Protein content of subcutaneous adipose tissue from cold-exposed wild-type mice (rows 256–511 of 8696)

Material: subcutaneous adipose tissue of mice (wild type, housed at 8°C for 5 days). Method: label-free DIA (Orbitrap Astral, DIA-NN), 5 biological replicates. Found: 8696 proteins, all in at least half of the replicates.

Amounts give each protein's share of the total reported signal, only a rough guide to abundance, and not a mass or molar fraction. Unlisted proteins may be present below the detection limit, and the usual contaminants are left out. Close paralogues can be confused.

rank	gene_name	protein_name	share (ppm)
256	Cbr1	Carbonyl reductase [NADPH] 1	490
257	Cdc42	Cell division control protein 42 homolog	490
258	Hibch	3-hydroxyisobutyryl-CoA hydrolase, mitochondrial	480
259	Rab1b	Ras-related protein Rab-1B	480
260	Pnp	Purine nucleoside phosphorylase	480
261	Fh	Fumarate hydratase, mitochondrial	480
262	Hspg2	Basement membrane-specific heparan sulfate proteoglycan core protein	480
263	Rpl12	Large ribosomal subunit protein uL11	480
264	Aqp1	Aquaporin-1	470
265	Pon3	Serum paraoxonase/lactonase 3	470
266	Tbcb	Tubulin-folding cofactor B	470
267	Acat1	Acetyl-CoA acetyltransferase, mitochondrial	470
268	Tecr	Very-long-chain enoyl-CoA reductase	470
269	Ak2	Adenylate kinase 2, mitochondrial	460
270	Prkacb	cAMP-dependent protein kinase catalytic subunit beta	460
271	Dhdh	Trans-1,2-dihydrobenzene-1,2-diol dehydrogenase	460
272	Sdha	Succinate dehydrogenase [ubiquinone] flavoprotein subunit, mitochondrial	460
273	Hist2h2aa1/H2ac20	Histone H2A type 2-A	460
274	Rhoc	Rho-related GTP-binding protein RhoC	450
275	Pdia6	Protein disulfide-isomerase A6	450
276	Lamb1	Laminin subunit beta-1	450
277	Gng5	Guanine nucleotide-binding protein G(I)/G(S)/G(O) subunit gamma-5	450
278	Grb14	Growth factor receptor-bound protein 14	450
279	Sucla2	Succinate--CoA ligase [ADP-forming] subunit beta, mitochondrial	450
280	Itgb1	Integrin beta-1	450
281	Hmgcs2	Hydroxymethylglutaryl-CoA synthase, mitochondrial	450
282	Rac1	Ras-related C3 botulinum toxin substrate 1	450
283	Flna	Filamin-A	450
284	Abcd2	ATP-binding cassette sub-family D member 2	450
285	Ogdh	2-oxoglutarate dehydrogenase complex component E1	440
286	St13	Hsc70-interacting protein	440
287	Akr1a1	Aldo-keto reductase family 1 member A1	440
288	Dpysl2	Dihydropyrimidinase-related protein 2	440
289	Aldh1l1	Cytosolic 10-formyltetrahydrofolate dehydrogenase	440
290	Acox1	Peroxisomal acyl-coenzyme A oxidase 1	440
291	Dlst	Dihydrolipoyllysine-residue succinyltransferase component of 2-oxoglutarate dehydrogenase complex, mitochondrial	430
292	Gpx3	Glutathione peroxidase 3	430
293	Serpina1b	Alpha-1-antitrypsin 1-2	420
294	Ftl1	Ferritin light chain 1	420
295	P03987	Ig gamma-3 chain C region	420
296	Slc1a5	Neutral amino acid transporter B(0)	420
297	Atl3	Atlastin-3	420
298	Sypl1	Synaptophysin-like protein 1	420
299	Ighg2b	Immunoglobulin heavy constant gamma 2B	410
300	Psma1	Proteasome subunit alpha type-1	410
301	Nedd4	E3 ubiquitin-protein ligase NEDD4	410
302	Prps1	Ribose-phosphate pyrophosphokinase 1	410
303	Rack1	Small ribosomal subunit protein RACK1	410
304	Lgals3	Galectin-3	410
305	Ahsg	Alpha-2-HS-glycoprotein	410
306	Gstp1	Glutathione S-transferase P 1	410
307	Ndufb4	NADH dehydrogenase [ubiquinone] 1 beta subcomplex subunit 4	400
308	Rab11b	Ras-related protein Rab-11B	400
309	Vdac2	Non-selective voltage-gated ion channel VDAC2	400
310	Sorbs1	Sorbin and SH3 domain-containing protein 1	400
311	Gpx1	Glutathione peroxidase 1	390
312	Park7	Parkinson disease protein 7 homolog	390
313	Rpsa	Small ribosomal subunit protein uS2	390
314	Idh3g	Isocitrate dehydrogenase [NAD] subunit gamma 1, mitochondrial	390
315	Art3	Ecto-ADP-ribosyltransferase 3	390
316	Lonp1	Lon protease homolog, mitochondrial	390
317	Ighg1	Ig gamma-1 chain C region, membrane-bound form	390
318	Dnpep	Aspartyl aminopeptidase	380
319	Purb	Transcriptional regulator protein Pur-beta	380
320	Sec23a	Protein transport protein Sec23A	380
321	Chpt1	Cholinephosphotransferase 1	380
322	Kng1	Kininogen-1	380
323	S100a6	Protein S100-A6	380
324	Wdr1	WD repeat-containing protein 1	370
325	Aldh9a1	4-trimethylaminobutyraldehyde dehydrogenase	370
326	Tmem205	Transmembrane protein 205	370
327	S100a10	Protein S100-A10	370
328	Gpt	Alanine aminotransferase 1	370
329	Vat1	Synaptic vesicle membrane protein VAT-1 homolog	370
330	Hmgb1	High mobility group protein B1	370
331	Oxct1	Succinyl-CoA:3-ketoacid coenzyme A transferase 1, mitochondrial	370
332	Col6a1	Collagen alpha-1(VI) chain	370
333	Psat1	Phosphoserine aminotransferase	370
334	Ces1c	Carboxylesterase 1C	360
335	Ppp2r1a	Serine/threonine-protein phosphatase 2A 65 kDa regulatory subunit A alpha isoform	360
336	Mpc1	Mitochondrial pyruvate carrier 1	360
337	Cox4i1	Cytochrome c oxidase subunit 4 isoform 1, mitochondrial	360
338	Epb41l2	Band 4.1-like protein 2	360
339	Gstt1	Glutathione S-transferase theta-1	360
340	Ca5b	Carbonic anhydrase 5B, mitochondrial	360
341	Vps35	Vacuolar protein sorting-associated protein 35	360
342	Pck1	Phosphoenolpyruvate carboxykinase, cytosolic [GTP]	360
343	F13a1	Coagulation factor XIII A chain	360
344	Ilk	Scaffold protein ILK	360
345	Abhd5	1-acylglycerol-3-phosphate O-acyltransferase ABHD5	360
346	Rps3	Small ribosomal subunit protein uS3	360
347	Mtatp8	ATP synthase F(0) complex subunit 8	360
348	Rhoa	Transforming protein RhoA	360
349	Psma6	Proteasome subunit alpha type-6	360
350	Ywhaq	14-3-3 protein theta	360
351	Mthfd1	C-1-tetrahydrofolate synthase, cytoplasmic	350
352	Acaa1a	3-ketoacyl-CoA thiolase A, peroxisomal	350
353	Aldh1a1	Aldehyde dehydrogenase 1A1	350
354	Immt	MICOS complex subunit Mic60	350
355	Ndufa13	NADH dehydrogenase [ubiquinone] 1 alpha subcomplex subunit 13	350
356	Vcp	Transitional endoplasmic reticulum ATPase	350
357	Sord	Sorbitol dehydrogenase	350
358	Rras	Ras-related protein R-Ras	350
359	Fkbp1a	Peptidyl-prolyl cis-trans isomerase FKBP1A	350
360	Canx	Calnexin	350
361	Rpl10a	Large ribosomal subunit protein uL1	350
362	Tmem109	Voltage-gated monoatomic cation channel TMEM109	340
363	Fgg	Fibrinogen gamma chain	340
364	Q91V76	Ester hydrolase C11orf54 homolog	340
365	Ehd3	EH domain-containing protein 3	340
366	Cog2	Conserved oligomeric Golgi complex subunit 2	340
367	Tln2	Talin-2	340
368	Gstm2	Glutathione S-transferase Mu 2	340
369	Atp5mf	ATP synthase F(0) complex subunit f, mitochondrial	340
370	Rab7a	Ras-related protein Rab-7a	340
371	Rps2	Small ribosomal subunit protein uS5	340
372	Ak3	GTP:AMP phosphotransferase AK3, mitochondrial	330
373	Mbp	Myelin basic protein	330
374	Fhl1	Four and a half LIM domains protein 1	330
375	Psmb1	Proteasome subunit beta type-1	330
376	Nid2	Nidogen-2	330
377	Pcyox1	Prenylcysteine oxidase 1	330
378	Pnpla2	Patatin-like phospholipase domain-containing protein 2	330
379	Lcp1	Plastin-2	330
380	Plg	Plasminogen	330
381	Sod3	Extracellular superoxide dismutase [Cu-Zn]	330
382	Slc25a20	Mitochondrial carnitine/acylcarnitine carrier protein	330
383	Rps4x	Small ribosomal subunit protein eS4	320
384	Rps16	Small ribosomal subunit protein uS9	320
385	Esd	S-formylglutathione hydrolase	320
386	Ephx1	Epoxide hydrolase 1	320
387	Rhog	Rho-related GTP-binding protein RhoG	320
388	Arf5	ADP-ribosylation factor 5	320
389	Eif4a3	Eukaryotic initiation factor 4A-III	320
390	Rps25	Small ribosomal subunit protein eS25	320
391	Lpl	Lipoprotein lipase	320
392	Gsta3	Glutathione S-transferase A3	320
393	Lage3	EKC/KEOPS complex subunit Lage3	320
394	Etfdh	Electron transfer flavoprotein-ubiquinone oxidoreductase, mitochondrial	320
395	Eif5a	Eukaryotic translation initiation factor 5A-1	320
396	Gng12	Guanine nucleotide-binding protein G(I)/G(S)/G(O) subunit gamma-12	310
397	Slc25a10	Mitochondrial dicarboxylate carrier	310
398	Gnb1	Guanine nucleotide-binding protein G(I)/G(S)/G(T) subunit beta-1	310
399	Rps3a	Small ribosomal subunit protein eS1	310
400	Csad	Cysteine sulfinic acid decarboxylase	310
401	Cyp2e1	Cytochrome P450 2E1	310
402	Ltc4s	Leukotriene C4 synthase	310
403	Dync1h1	Cytoplasmic dynein 1 heavy chain 1	310
404	Cct8	T-complex protein 1 subunit theta	310
405	Uqcrfs1	Cytochrome b-c1 complex subunit Rieske, mitochondrial	310
406	Steap4	Metalloreductase STEAP4	310
407	C3	Complement C3	310
408	Capn2	Calpain-2 catalytic subunit	310
409	Psma4	Proteasome subunit alpha type-4	300
410	Acad11	Acyl-CoA dehydrogenase family member 11	300
411	Sdhb	Succinate dehydrogenase [ubiquinone] iron-sulfur subunit, mitochondrial	300
412	Dusp3	Dual specificity protein phosphatase 3	300
413	Rps18	Small ribosomal subunit protein uS13	300
414	Arpc4	Actin-related protein 2/3 complex subunit 4	300
415	Ehd4	EH domain-containing protein 4	300
416	Ndufs1	NADH-ubiquinone oxidoreductase 75 kDa subunit, mitochondrial	300
417	Asap1	Arf-GAP with SH3 domain, ANK repeat and PH domain-containing protein 1	300
418	Cndp2	Cytosolic non-specific dipeptidase	300
419	Ppa1	Inorganic pyrophosphatase	300
420	Hsd17b10	3-hydroxyacyl-CoA dehydrogenase type-2	290
421	S100a11	Protein S100-A11	290
422	Chchd3	MICOS complex subunit Mic19	290
423	Hnrnpd	Heterogeneous nuclear ribonucleoprotein D0	290
424	Vdac1	Non-selective voltage-gated ion channel VDAC1	290
425	Lamb2	Laminin subunit beta-2	290
426	Sult1a1	Sulfotransferase 1A1	290
427	Mccc1	Methylcrotonoyl-CoA carboxylase subunit alpha, mitochondrial	290
428	Bhmt	Betaine--homocysteine S-methyltransferase 1	290
429	Lama2	Laminin subunit alpha-2	290
430	Cyc1	Cytochrome c1, heme protein, mitochondrial	290
431	Rplp0	Large ribosomal subunit protein uL10	290
432	Phb1	Prohibitin 1	290
433	Ppp2cb	Serine/threonine-protein phosphatase 2A catalytic subunit beta isoform	290
434	Ran	GTP-binding nuclear protein Ran	290
435	Cmbl	Carboxymethylenebutenolidase homolog	290
436	Grhpr	Glyoxylate reductase/hydroxypyruvate reductase	290
437	Psma7	Proteasome subunit alpha type-7	280
438	Atp2a2	Sarcoplasmic/endoplasmic reticulum calcium ATPase 2	280
439	Rab2a	Ras-related protein Rab-2A	280
440	Ldhb	L-lactate dehydrogenase B chain	280
441	Cfp	Properdin	280
442	Ahcy	Adenosylhomocysteinase	280
443	Bsg	Basigin	280
444	Atp6v1a	V-type proton ATPase catalytic subunit A	280
445	Pcca	Propionyl-CoA carboxylase alpha chain, mitochondrial	280
446	Aco1	Cytoplasmic aconitate hydratase	280
447	Col6a2	Collagen alpha-2(VI) chain	280
448	Acat2	Acetyl-CoA acetyltransferase, cytosolic	280
449	Cap1	Adenylyl cyclase-associated protein 1	280
450	Huwe1	E3 ubiquitin-protein ligase HUWE1	280
451	Tns1	Tensin-1	280
452	Fth1	Ferritin heavy chain	280
453	Mpp1	55 kDa erythrocyte membrane protein	280
454	Gatd3	Glutamine amidotransferase-like class 1 domain-containing protein 3, mitochondrial	280
455	H6pd	GDH/6PGL endoplasmic bifunctional protein	280
456	Plp2	Proteolipid protein 2	280
457	Pccb	Propionyl-CoA carboxylase beta chain, mitochondrial	280
458	Serpinc1	Antithrombin-III	280
459	Adk	Adenosine kinase	270
460	Rps19	Small ribosomal subunit protein eS19	270
461	Mylk	Myosin light chain kinase, smooth muscle	270
462	Actr1a	Alpha-centractin	270
463	Actn3	Alpha-actinin-3	270
464	Flot2	Flotillin-2	270
465	Rps13	Small ribosomal subunit protein uS15	270
466	Rpl31	Large ribosomal subunit protein eL31	270
467	Ldhd	Probable D-lactate dehydrogenase, mitochondrial	270
468	Sacm1l	Phosphatidylinositol-3-phosphatase SAC1	270
469	Bpnt1	3'(2'),5'-bisphosphate nucleotidase 1	270
470	Ass1	Argininosuccinate synthase	270
471	Atp5me	ATP synthase F(0) complex subunit e, mitochondrial	270
472	Rps10	Small ribosomal subunit protein eS10	270
473	Cps1	Carbamoyl-phosphate synthase [ammonia], mitochondrial	270
474	Xab2	Pre-mRNA-splicing factor SYF1	260
475	Hnrnpa3	Heterogeneous nuclear ribonucleoprotein A3	260
476	Isoc1	Isochorismatase domain-containing protein 1	260
477	Osbpl1a	Oxysterol-binding protein-related protein 1	260
478	Ahcyl1	S-adenosylhomocysteine hydrolase-like protein 1	260
479	Atp2b4	Plasma membrane calcium-transporting ATPase 4	260
480	Ndufs3	NADH dehydrogenase [ubiquinone] iron-sulfur protein 3, mitochondrial	260
481	Rpl7	Large ribosomal subunit protein uL30	260
482	Fus	RNA-binding protein FUS	260
483	Tagln	Transgelin	260
484	Septin7	Septin-7	260
485	Fga	Fibrinogen alpha chain	260
486	Ganab	Neutral alpha-glucosidase AB	260
487	Cp	Ceruloplasmin	260
488	Tufm	Elongation factor Tu, mitochondrial	250
489	Dstn	Destrin	250
490	Sar1b	Small COPII coat GTPase SAR1B	250
491	Cav2	Caveolin-2	250
492	Tbrg4	FAST kinase domain-containing protein 4	250
493	Bcat2	Branched-chain-amino-acid aminotransferase, mitochondrial	250
494	Tpr	Nucleoprotein TPR	250
495	Rab5c	Ras-related protein Rab-5C	250
496	Pcbp2	Poly(rC)-binding protein 2	250
497	Hnrnpu	Heterogeneous nuclear ribonucleoprotein U	250
498	Hspa12a	Heat shock 70 kDa protein 12A	250
499	Rpn1	Dolichyl-diphosphooligosaccharide--protein glycosyltransferase subunit 1	250
500	Samhd1	Deoxynucleoside triphosphate triphosphohydrolase SAMHD1	250
501	Pygl	Glycogen phosphorylase, liver form	250
502	Septin2	Septin-2	250
503	Apoa4	Apolipoprotein A-IV	250
504	Xdh	Xanthine dehydrogenase/oxidase	240
505	Gnao1	Guanine nucleotide-binding protein G(o) subunit alpha	240
506	Itga7	Integrin alpha-7	240
507	Rala	Ras-related protein Ral-A	240
508	Anxa3	Annexin A3	240
509	Entpd2	Ectonucleoside triphosphate diphosphohydrolase 2	240
510	Rps5	Small ribosomal subunit protein uS7	240
511	Rps26	Small ribosomal subunit protein eS26	240